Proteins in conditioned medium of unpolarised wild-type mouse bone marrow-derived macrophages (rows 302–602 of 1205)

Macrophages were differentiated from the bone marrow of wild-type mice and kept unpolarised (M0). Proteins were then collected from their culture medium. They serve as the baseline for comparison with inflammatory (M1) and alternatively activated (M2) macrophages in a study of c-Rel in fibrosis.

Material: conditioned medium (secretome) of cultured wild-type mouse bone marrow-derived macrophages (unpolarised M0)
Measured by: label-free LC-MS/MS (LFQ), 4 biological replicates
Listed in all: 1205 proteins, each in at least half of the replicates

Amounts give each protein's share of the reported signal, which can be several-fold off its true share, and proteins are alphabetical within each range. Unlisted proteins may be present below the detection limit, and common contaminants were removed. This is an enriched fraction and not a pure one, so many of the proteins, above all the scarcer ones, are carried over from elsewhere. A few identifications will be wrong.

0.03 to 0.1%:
{"Symbol": "Atox1", "Name": "Copper transport protein ATOX1"}
{"Symbol": "C1qa", "Name": "Complement C1q subcomponent subunit A"}
{"Symbol": "Eif3c", "Name": "Eukaryotic translation initiation factor 3 subunit C"}
{"Symbol": "Glod4", "Name": "Glyoxalase domain-containing protein 4"}
{"Symbol": "Hist1h2bp/H2bc12/H2bc4/…", "Name": "Histone H2B type 1-P"}
{"Symbol": "Hnrnpd", "Name": "Heterogeneous nuclear ribonucleoprotein D0"}
{"Symbol": "Lgals3bp", "Name": "Galectin-3-binding protein"}
{"Symbol": "Myl12b/Myl9", "Name": "Myosin regulatory light chain 12B"}
{"Symbol": "Npc2", "Name": "NPC intracellular cholesterol transporter 2"}
{"Symbol": "Nqo2", "Name": "Ribosyldihydronicotinamide dehydrogenase [quinone]"}
{"Symbol": "Pepd", "Name": "Xaa-Pro dipeptidase"}
{"Symbol": "Rpl6", "Name": "Large ribosomal subunit protein eL6"}
{"Symbol": "Rps18", "Name": "Small ribosomal subunit protein uS13"}
{"Symbol": "S100a11", "Name": "Protein S100-A11"}
{"Symbol": "Ube2l3", "Name": "Ubiquitin-conjugating enzyme E2 L3"}

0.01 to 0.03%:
{"Gene name": "Aars1", "Protein": "Alanine--tRNA ligase, cytoplasmic"}
{"Gene name": "Acaa2", "Protein": "3-ketoacyl-CoA thiolase, mitochondrial"}
{"Gene name": "Acat2", "Protein": "Acetyl-CoA acetyltransferase, cytosolic"}
{"Gene name": "Aco1", "Protein": "Cytoplasmic aconitate hydratase"}
{"Gene name": "Acot7", "Protein": "Cytosolic acyl coenzyme A thioester hydrolase"}
{"Gene name": "Acp1", "Protein": "Low molecular weight phosphotyrosine protein phosphatase"}
{"Gene name": "Actl6a", "Protein": "Actin-like protein 6A"}
{"Gene name": "Actr1a", "Protein": "Alpha-centractin"}
{"Gene name": "Adsl", "Protein": "Adenylosuccinate lyase"}
{"Gene name": "Ahsa1", "Protein": "Activator of 90 kDa heat shock protein ATPase homolog 1"}
{"Gene name": "Akr1c13", "Protein": "Aldo-keto reductase family 1 member C13"}
{"Gene name": "Aldh2", "Protein": "Aldehyde dehydrogenase, mitochondrial"}
{"Gene name": "Aldoc", "Protein": "Fructose-bisphosphate aldolase C"}
{"Gene name": "Ankfy1", "Protein": "Rabankyrin-5"}
{"Gene name": "Anp32b", "Protein": "Acidic leucine-rich nuclear phosphoprotein 32 family member B"}
{"Gene name": "Anxa7", "Protein": "Annexin A7"}
{"Gene name": "Ap2a2", "Protein": "AP-2 complex subunit alpha-2"}
{"Gene name": "Ap2b1", "Protein": "AP-2 complex subunit beta"}
{"Gene name": "Aprt", "Protein": "Adenine phosphoribosyltransferase"}
{"Gene name": "Arcn1", "Protein": "Coatomer subunit delta"}
{"Gene name": "Arf3/Arf1/Arf2", "Protein": "ADP-ribosylation factor 3"}
{"Gene name": "Arg1", "Protein": "Arginase-1"}
{"Gene name": "Asah1", "Protein": "Acid ceramidase"}
{"Gene name": "Asl", "Protein": "Argininosuccinate lyase"}
{"Gene name": "Atp5f1b", "Protein": "ATP synthase F(1) complex catalytic subunit beta, mitochondrial"}
{"Gene name": "Atp6v1c1", "Protein": "V-type proton ATPase subunit C 1"}
{"Gene name": "Atp6v1e1", "Protein": "V-type proton ATPase subunit E 1"}
{"Gene name": "Atp6v1g1", "Protein": "V-type proton ATPase subunit G 1"}
{"Gene name": "Atp6v1h", "Protein": "V-type proton ATPase subunit H"}
{"Gene name": "Basp1", "Protein": "Brain acid soluble protein 1"}
{"Gene name": "Bax", "Protein": "Apoptosis regulator BAX"}
{"Gene name": "Bcat2", "Protein": "Branched-chain-amino-acid aminotransferase, mitochondrial"}
{"Gene name": "Cand1", "Protein": "Cullin-associated NEDD8-dissociated protein 1"}
{"Gene name": "Caprin1", "Protein": "Caprin-1"}
{"Gene name": "Cbr3", "Protein": "Carbonyl reductase [NADPH] 3"}
{"Gene name": "Ccl9", "Protein": "C-C motif chemokine 9"}
{"Gene name": "Cd14", "Protein": "Monocyte differentiation antigen CD14"}
{"Gene name": "Cd36", "Protein": "Platelet glycoprotein 4"}
{"Gene name": "Cdc42", "Protein": "Cell division control protein 42 homolog"}
{"Gene name": "Chil3", "Protein": "Chitinase-like protein 3"}
{"Gene name": "Clta", "Protein": "Clathrin light chain A"}
{"Gene name": "Cnbp", "Protein": "CCHC-type zinc finger nucleic acid binding protein"}
{"Gene name": "Copa", "Protein": "Coatomer subunit alpha"}
{"Gene name": "Copb2", "Protein": "Coatomer subunit beta'"}
{"Gene name": "Coro1b", "Protein": "Coronin-1B"}
{"Gene name": "Coro7", "Protein": "Coronin-7"}
{"Gene name": "Creg1", "Protein": "Protein CREG1"}
{"Gene name": "Crip1", "Protein": "Cysteine-rich protein 1"}
{"Gene name": "Cse1l", "Protein": "Exportin-2"}
{"Gene name": "Csf1r", "Protein": "Macrophage colony-stimulating factor 1 receptor"}
{"Gene name": "Csrp1", "Protein": "Cysteine and glycine-rich protein 1"}
{"Gene name": "Cycs", "Protein": "Cytochrome c, somatic"}
{"Gene name": "Cyfip1", "Protein": "Cytoplasmic FMR1-interacting protein 1"}
{"Gene name": "Dab2", "Protein": "Disabled homolog 2"}
{"Gene name": "Dars1", "Protein": "Aspartate--tRNA ligase, cytoplasmic"}
{"Gene name": "Ddt", "Protein": "D-dopachrome decarboxylase"}
{"Gene name": "Dhfr", "Protein": "Dihydrofolate reductase"}
{"Gene name": "Dld", "Protein": "Dihydrolipoyl dehydrogenase, mitochondrial"}
{"Gene name": "Dnase2", "Protein": "Deoxyribonuclease-2-alpha"}
{"Gene name": "Dnpep", "Protein": "Aspartyl aminopeptidase"}
{"Gene name": "Dstn", "Protein": "Destrin"}
{"Gene name": "Eef1b", "Protein": "Elongation factor 1-beta"}
{"Gene name": "Eif1ax", "Protein": "Eukaryotic translation initiation factor 1A, X-chromosomal"}
{"Gene name": "Eif2s1", "Protein": "Eukaryotic translation initiation factor 2 subunit 1"}
{"Gene name": "Eif2s3x", "Protein": "Eukaryotic translation initiation factor 2 subunit 3, X-linked"}
{"Gene name": "Eif3a", "Protein": "Eukaryotic translation initiation factor 3 subunit A"}
{"Gene name": "Eif3d", "Protein": "Eukaryotic translation initiation factor 3 subunit D"}
{"Gene name": "Eif3e", "Protein": "Eukaryotic translation initiation factor 3 subunit E"}
{"Gene name": "Eif3i", "Protein": "Eukaryotic translation initiation factor 3 subunit I"}
{"Gene name": "Eif3l", "Protein": "Eukaryotic translation initiation factor 3 subunit L"}
{"Gene name": "Eprs1", "Protein": "Bifunctional glutamate/proline--tRNA ligase"}
{"Gene name": "Erh", "Protein": "Enhancer of rudimentary homolog"}
{"Gene name": "Ezr", "Protein": "Ezrin"}
{"Gene name": "Fabp4", "Protein": "Fatty acid-binding protein, adipocyte"}
{"Gene name": "Fdps", "Protein": "Farnesyl pyrophosphate synthase"}
{"Gene name": "Fermt3", "Protein": "Fermitin family homolog 3"}
{"Gene name": "Fh", "Protein": "Fumarate hydratase, mitochondrial"}
{"Gene name": "Fhl3", "Protein": "Four and a half LIM domains protein 3"}
{"Gene name": "Flii", "Protein": "Protein flightless-1 homolog"}
{"Gene name": "G3bp1", "Protein": "Ras GTPase-activating protein-binding protein 1"}
{"Gene name": "Galns", "Protein": "N-acetylgalactosamine-6-sulfatase"}
{"Gene name": "Gart", "Protein": "Trifunctional purine biosynthetic protein adenosine-3"}
{"Gene name": "Gatd3", "Protein": "Glutamine amidotransferase-like class 1 domain-containing protein 3, mitochondrial"}
{"Gene name": "Gbe1", "Protein": "1,4-alpha-glucan-branching enzyme"}
{"Gene name": "Gclc", "Protein": "Glutamate--cysteine ligase catalytic subunit"}
{"Gene name": "Gclm", "Protein": "Glutamate--cysteine ligase regulatory subunit"}
{"Gene name": "Gda", "Protein": "Guanine deaminase"}
{"Gene name": "Gdi1", "Protein": "Rab GDP dissociation inhibitor alpha"}
{"Gene name": "Gfus", "Protein": "GDP-L-fucose synthase"}
{"Gene name": "Gla", "Protein": "Alpha-galactosidase A"}
{"Gene name": "Glrx", "Protein": "Glutaredoxin-1"}
{"Gene name": "Gmfb", "Protein": "Glia maturation factor beta"}
{"Gene name": "Gmfg", "Protein": "Glia maturation factor gamma"}
{"Gene name": "Gmpr2", "Protein": "GMP reductase 2"}
{"Gene name": "Gnai2", "Protein": "Guanine nucleotide-binding protein G(i) subunit alpha-2"}
{"Gene name": "Gnb1", "Protein": "Guanine nucleotide-binding protein G(I)/G(S)/G(T) subunit beta-1"}
{"Gene name": "Grb2", "Protein": "Growth factor receptor-bound protein 2"}
{"Gene name": "Gss", "Protein": "Glutathione synthetase"}
{"Gene name": "H2-D1/H2-L", "Protein": "H-2 class I histocompatibility antigen, D-B alpha chain"}
{"Gene name": "Hars1", "Protein": "Histidine--tRNA ligase, cytoplasmic"}
{"Gene name": "Hdgf", "Protein": "Hepatoma-derived growth factor"}
{"Gene name": "Hint1", "Protein": "Adenosine 5'-monophosphoramidase HINT1"}
{"Gene name": "Hmox1", "Protein": "Heme oxygenase 1"}
{"Gene name": "Hnrnpc", "Protein": "Heterogeneous nuclear ribonucleoproteins C1/C2"}
{"Gene name": "Hnrnpf", "Protein": "Heterogeneous nuclear ribonucleoprotein F"}
{"Gene name": "Hnrnph1", "Protein": "Heterogeneous nuclear ribonucleoprotein H"}
{"Gene name": "Hnrnpl", "Protein": "Heterogeneous nuclear ribonucleoprotein L"}
{"Gene name": "Hspe1", "Protein": "10 kDa heat shock protein, mitochondrial"}
{"Gene name": "Idh2", "Protein": "Isocitrate dehydrogenase [NADP], mitochondrial"}
{"Gene name": "Ifi204", "Protein": "Interferon-activable protein 204"}
{"Gene name": "Impa1", "Protein": "Inositol monophosphatase 1"}
{"Gene name": "Itgam", "Protein": "Integrin alpha-M"}
{"Gene name": "Itgb2", "Protein": "Integrin beta-2"}
{"Gene name": "Kars1", "Protein": "Lysine--tRNA ligase"}
{"Gene name": "Kctd12", "Protein": "BTB/POZ domain-containing protein KCTD12"}
{"Gene name": "Lamp1", "Protein": "Lysosome-associated membrane glycoprotein 1"}
{"Gene name": "Lap3", "Protein": "Cytosol aminopeptidase"}
{"Gene name": "Man2b2", "Protein": "Epididymis-specific alpha-mannosidase"}
{"Gene name": "Manba", "Protein": "Beta-mannosidase"}
{"Gene name": "Map4", "Protein": "Microtubule-associated protein 4"}
{"Gene name": "Mapk1", "Protein": "Mitogen-activated protein kinase 1"}
{"Gene name": "Mapre1", "Protein": "Microtubule-associated protein RP/EB family member 1"}
{"Gene name": "Memo1", "Protein": "Protein MEMO1"}
{"Gene name": "Myh14", "Protein": "Myosin-14"}
{"Gene name": "Naca", "Protein": "Nascent polypeptide-associated complex subunit alpha"}
{"Gene name": "Naga", "Protein": "Alpha-N-acetylgalactosaminidase"}
{"Gene name": "Nagk", "Protein": "N-acetyl-D-glucosamine kinase"}
{"Gene name": "Nans", "Protein": "N-acetylneuraminate-9-phosphate synthase"}
{"Gene name": "Nap1l1", "Protein": "Nucleosome assembly protein 1-like 1"}
{"Gene name": "Nars1", "Protein": "Asparagine--tRNA ligase, cytoplasmic"}
{"Gene name": "Naxe", "Protein": "NAD(P)H-hydrate epimerase"}
{"Gene name": "Nckap1l", "Protein": "Nck-associated protein 1-like"}
{"Gene name": "Nit2", "Protein": "Omega-amidase NIT2"}
{"Gene name": "Npepl1", "Protein": "Probable aminopeptidase NPEPL1"}
{"Gene name": "Nrdc", "Protein": "Nardilysin"}
{"Gene name": "Nrp1", "Protein": "Neuropilin-1"}
{"Gene name": "Nucb1", "Protein": "Nucleobindin-1"}
{"Gene name": "Nutf2", "Protein": "Nuclear transport factor 2"}
{"Gene name": "Ola1", "Protein": "Obg-like ATPase 1"}
{"Gene name": "Otub1", "Protein": "Ubiquitin thioesterase OTUB1"}
{"Gene name": "Pafah1b1", "Protein": "Platelet-activating factor acetylhydrolase IB subunit beta"}
{"Gene name": "Pdcd6ip", "Protein": "Programmed cell death 6-interacting protein"}
{"Gene name": "Pdia6", "Protein": "Protein disulfide-isomerase A6"}
{"Gene name": "Pfas", "Protein": "Phosphoribosylformylglycinamidine synthase"}
{"Gene name": "Pfkp", "Protein": "ATP-dependent 6-phosphofructokinase, platelet type"}
{"Gene name": "Pgm2", "Protein": "Phosphopentomutase"}
{"Gene name": "Pgp", "Protein": "Glycerol-3-phosphate phosphatase"}
{"Gene name": "Plau", "Protein": "Urokinase-type plasminogen activator"}
{"Gene name": "Plbd2", "Protein": "Putative phospholipase B-like 2"}
{"Gene name": "Pld4", "Protein": "5'-3' exonuclease PLD4"}
{"Gene name": "Plek", "Protein": "Pleckstrin"}
{"Gene name": "Plod1", "Protein": "Procollagen-lysine,2-oxoglutarate 5-dioxygenase 1"}
{"Gene name": "Ppp1ca", "Protein": "Serine/threonine-protein phosphatase PP1-alpha catalytic subunit"}
{"Gene name": "Prkcsh", "Protein": "Glucosidase 2 subunit beta"}
{"Gene name": "Prmt1", "Protein": "Protein arginine N-methyltransferase 1"}
{"Gene name": "Prpf19", "Protein": "Pre-mRNA-processing factor 19"}
{"Gene name": "Psap", "Protein": "Prosaposin"}
{"Gene name": "Psmb10", "Protein": "Proteasome subunit beta type-10"}
{"Gene name": "Psmb5", "Protein": "Proteasome subunit beta type-5"}
{"Gene name": "Psmc2", "Protein": "26S proteasome regulatory subunit 7"}
{"Gene name": "Psmc3", "Protein": "26S proteasome regulatory subunit 6A"}
{"Gene name": "Psmc5", "Protein": "26S proteasome regulatory subunit 8"}
{"Gene name": "Psmc6", "Protein": "26S proteasome regulatory subunit 10B"}
{"Gene name": "Psmd1", "Protein": "26S proteasome non-ATPase regulatory subunit 1"}
{"Gene name": "Psmd11", "Protein": "26S proteasome non-ATPase regulatory subunit 11"}
{"Gene name": "Psmd12", "Protein": "26S proteasome non-ATPase regulatory subunit 12"}
{"Gene name": "Psmd13", "Protein": "26S proteasome non-ATPase regulatory subunit 13"}
{"Gene name": "Psmd2", "Protein": "26S proteasome non-ATPase regulatory subunit 2"}
{"Gene name": "Psmd3", "Protein": "26S proteasome non-ATPase regulatory subunit 3"}
{"Gene name": "Psme1", "Protein": "Proteasome activator complex subunit 1"}
{"Gene name": "Psme2", "Protein": "Proteasome activator complex subunit 2"}
{"Gene name": "Ptbp1", "Protein": "Polypyrimidine tract-binding protein 1"}
{"Gene name": "Ptges3", "Protein": "Prostaglandin E synthase 3"}
{"Gene name": "Ptpa", "Protein": "Serine/threonine-protein phosphatase 2A activator"}
{"Gene name": "Pycard", "Protein": "Apoptosis-associated speck-like protein containing a CARD"}
{"Gene name": "Q91V76", "Protein": "Ester hydrolase C11orf54 homolog"}
{"Gene name": "Rab11a/Rab11b", "Protein": "Ras-related protein Rab-11A"}
{"Gene name": "Rab1a", "Protein": "Ras-related protein Rab-1A"}
{"Gene name": "Rab7a", "Protein": "Ras-related protein Rab-7a"}
{"Gene name": "Ranbp1", "Protein": "Ran-specific GTPase-activating protein"}
{"Gene name": "Rars1", "Protein": "Arginine--tRNA ligase, cytoplasmic"}
{"Gene name": "Rbbp4", "Protein": "Histone-binding protein RBBP4"}
{"Gene name": "Rbbp7", "Protein": "Histone-binding protein RBBP7"}
{"Gene name": "Rcc2", "Protein": "Protein RCC2"}
{"Gene name": "Rdx", "Protein": "Radixin"}
{"Gene name": "Renbp", "Protein": "N-acylglucosamine 2-epimerase"}
{"Gene name": "Rhoa", "Protein": "Transforming protein RhoA"}
{"Gene name": "Rpl10/Rpl10l", "Protein": "Large ribosomal subunit protein uL16"}
{"Gene name": "Rpl11", "Protein": "Large ribosomal subunit protein uL5"}
{"Gene name": "Rpl13", "Protein": "Large ribosomal subunit protein eL13"}
{"Gene name": "Rpl13a", "Protein": "Large ribosomal subunit protein uL13"}
{"Gene name": "Rpl15", "Protein": "Large ribosomal subunit protein eL15"}
{"Gene name": "Rpl18", "Protein": "Large ribosomal subunit protein eL18"}
{"Gene name": "Rpl18a", "Protein": "Large ribosomal subunit protein eL20"}
{"Gene name": "Rpl21", "Protein": "Large ribosomal subunit protein eL21"}
{"Gene name": "Rpl24", "Protein": "Large ribosomal subunit protein eL24"}
{"Gene name": "Rpl27", "Protein": "Large ribosomal subunit protein eL27"}
{"Gene name": "Rpl28", "Protein": "Large ribosomal subunit protein eL28"}
{"Gene name": "Rpl8", "Protein": "Large ribosomal subunit protein uL2"}
{"Gene name": "Rplp2", "Protein": "Large ribosomal subunit protein P2"}
{"Gene name": "Rps12", "Protein": "Small ribosomal subunit protein eS12"}
{"Gene name": "Rps14", "Protein": "Small ribosomal subunit protein uS11"}
{"Gene name": "Rps15a", "Protein": "Small ribosomal subunit protein uS8"}
{"Gene name": "Rps17", "Protein": "Small ribosomal subunit protein eS17"}
{"Gene name": "Rps19", "Protein": "Small ribosomal subunit protein eS19"}
{"Gene name": "Rps20", "Protein": "Small ribosomal subunit protein uS10"}
{"Gene name": "Rps23", "Protein": "Small ribosomal subunit protein uS12"}
{"Gene name": "Rps25", "Protein": "Small ribosomal subunit protein eS25"}
{"Gene name": "Rps26", "Protein": "Small ribosomal subunit protein eS26"}
{"Gene name": "Rps5", "Protein": "Small ribosomal subunit protein uS7"}
{"Gene name": "Rps6", "Protein": "Small ribosomal subunit protein eS6"}
{"Gene name": "Rps7", "Protein": "Small ribosomal subunit protein eS7"}
{"Gene name": "Samhd1", "Protein": "Deoxynucleoside triphosphate triphosphohydrolase SAMHD1"}
{"Gene name": "Sec23b", "Protein": "Protein transport protein Sec23B"}
{"Gene name": "Selenbp1/Selenbp2", "Protein": "Methanethiol oxidase"}
{"Gene name": "Septin2", "Protein": "Septin-2"}
{"Gene name": "Septin7", "Protein": "Septin-7"}
{"Gene name": "Sf3a3", "Protein": "Splicing factor 3A subunit 3"}
{"Gene name": "Sfpq", "Protein": "Splicing factor, proline- and glutamine-rich"}
{"Gene name": "Snrpd2", "Protein": "Small nuclear ribonucleoprotein Sm D2"}
{"Gene name": "Snx2", "Protein": "Sorting nexin-2"}
{"Gene name": "Snx9", "Protein": "Sorting nexin-9"}
{"Gene name": "Sord", "Protein": "Sorbitol dehydrogenase"}
{"Gene name": "Srsf1", "Protein": "Serine/arginine-rich splicing factor 1"}
{"Gene name": "Srsf2", "Protein": "Serine/arginine-rich splicing factor 2"}
{"Gene name": "St13", "Protein": "Hsc70-interacting protein"}
{"Gene name": "Stip1", "Protein": "Stress-induced-phosphoprotein 1"}
{"Gene name": "Stmn1", "Protein": "Stathmin"}
{"Gene name": "Strap", "Protein": "Serine-threonine kinase receptor-associated protein"}
{"Gene name": "Sumo2", "Protein": "Small ubiquitin-related modifier 2"}
{"Gene name": "Syncrip", "Protein": "Heterogeneous nuclear ribonucleoprotein Q"}
{"Gene name": "Thop1", "Protein": "Thimet oligopeptidase"}
{"Gene name": "Tmsb4x", "Protein": "Thymosin beta-4"}
{"Gene name": "Tpd52", "Protein": "Tumor protein D52"}
{"Gene name": "Trim28", "Protein": "Transcription intermediary factor 1-beta"}
{"Gene name": "Tsn", "Protein": "Translin"}
{"Gene name": "Tuba1c", "Protein": "Tubulin alpha-1C chain"}
{"Gene name": "Tubb2a", "Protein": "Tubulin beta-2A chain"}
{"Gene name": "Tubb6", "Protein": "Tubulin beta-6 chain"}
{"Gene name": "Twf1", "Protein": "Twinfilin-1"}
{"Gene name": "Twf2", "Protein": "Twinfilin-2"}
{"Gene name": "Txndc17", "Protein": "Thioredoxin domain-containing protein 17"}
{"Gene name": "Ube2i", "Protein": "SUMO-conjugating enzyme UBC9"}
{"Gene name": "Ube2n", "Protein": "Ubiquitin-conjugating enzyme E2 N"}
{"Gene name": "Uchl1", "Protein": "Ubiquitin carboxyl-terminal hydrolase isozyme L1"}
{"Gene name": "Uchl3/Uchl4", "Protein": "Ubiquitin carboxyl-terminal hydrolase isozyme L3"}
{"Gene name": "Ugp2", "Protein": "UTP--glucose-1-phosphate uridylyltransferase"}
{"Gene name": "Usp14", "Protein": "Ubiquitin carboxyl-terminal hydrolase 14"}
{"Gene name": "Usp5", "Protein": "Ubiquitin carboxyl-terminal hydrolase 5"}
{"Gene name": "Vars1", "Protein": "Valine--tRNA ligase"}
{"Gene name": "Vav1", "Protein": "Proto-oncogene vav"}
{"Gene name": "Vcl", "Protein": "Vinculin"}
{"Gene name": "Vps29", "Protein": "Vacuolar protein sorting-associated protein 29"}
{"Gene name": "Vwa5a", "Protein": "von Willebrand factor A domain-containing protein 5A"}
{"Gene name": "Xpnpep1", "Protein": "Xaa-Pro aminopeptidase 1"}
{"Gene name": "Yars1", "Protein": "Tyrosine--tRNA ligase, cytoplasmic"}

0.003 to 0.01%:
{"Symbol": "Ak2", "Protein name": "Adenylate kinase 2, mitochondrial"}
{"Symbol": "Ap2m1", "Protein name": "AP-2 complex subunit mu"}
{"Symbol": "Atp1a3/Atp1a2/Atp1a1", "Protein name": "Sodium/potassium-transporting ATPase subunit alpha-3"}
{"Symbol": "Bpnt1", "Protein name": "3'(2'),5'-bisphosphate nucleotidase 1"}
{"Symbol": "Cast", "Protein name": "Calpastatin"}
{"Symbol": "Cbx3", "Protein name": "Chromobox protein homolog 3"}
{"Symbol": "Dync1i2", "Protein name": "Cytoplasmic dynein 1 intermediate chain 2"}
{"Symbol": "Eea1", "Protein name": "Early endosome antigen 1"}
{"Symbol": "Hadh", "Protein name": "Hydroxyacyl-coenzyme A dehydrogenase, mitochondrial"}
{"Symbol": "Hspa9", "Protein name": "Stress-70 protein, mitochondrial"}
{"Symbol": "Lrrfip1", "Protein name": "Leucine-rich repeat flightless-interacting protein 1"}
{"Symbol": "Mapk14", "Protein name": "Mitogen-activated protein kinase 14"}
{"Symbol": "Mat2a", "Protein name": "S-adenosylmethionine synthase isoform type-2"}
{"Symbol": "Mtap", "Protein name": "S-methyl-5'-thioadenosine phosphorylase"}
{"Symbol": "Mydgf", "Protein name": "Myeloid-derived growth factor"}
{"Symbol": "Nono", "Protein name": "Non-POU domain-containing octamer-binding protein"}
{"Symbol": "Nt5c", "Protein name": "5'(3')-deoxyribonucleotidase, cytosolic type"}
{"Symbol": "Prdx3", "Protein name": "Thioredoxin-dependent peroxide reductase, mitochondrial"}
{"Symbol": "Psmb9", "Protein name": "Proteasome subunit beta type-9"}
{"Symbol": "Rpl22", "Protein name": "Large ribosomal subunit protein eL22"}
{"Symbol": "Rpl34", "Protein name": "Large ribosomal subunit protein eL34"}
{"Symbol": "Rps21", "Protein name": "Small ribosomal subunit protein eS21"}
{"Symbol": "Rps28", "Protein name": "Small ribosomal subunit protein eS28"}
{"Symbol": "Sae1", "Protein name": "SUMO-activating enzyme subunit 1"}
{"Symbol": "Septin9", "Protein name": "Septin-9"}
{"Symbol": "Sod1", "Protein name": "Superoxide dismutase [Cu-Zn]"}
{"Symbol": "Srm", "Protein name": "Spermidine synthase"}
{"Symbol": "Txndc5", "Protein name": "Thioredoxin domain-containing protein 5"}
{"Symbol": "Ube2v1", "Protein name": "Ubiquitin-conjugating enzyme E2 variant 1"}
{"Symbol": "Xpo1", "Protein name": "Exportin-1"}